**Glycine max LOC100778257 (2-hydroxyacyl-CoA lyase)**

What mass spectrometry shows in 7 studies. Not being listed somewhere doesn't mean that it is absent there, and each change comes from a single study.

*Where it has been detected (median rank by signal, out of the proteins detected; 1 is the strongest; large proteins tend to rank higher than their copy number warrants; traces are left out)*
• root	rank 700 of 5500 (1 study)
• radicle	rank 620 of 3100 (1 study)
• alternative protein food	rank 910 of 4300 (1 study)
• leaf	rank 1200 of 1900 (3 studies, 900 to 3300)
• seed	rank 1800 of 3500 (1 study)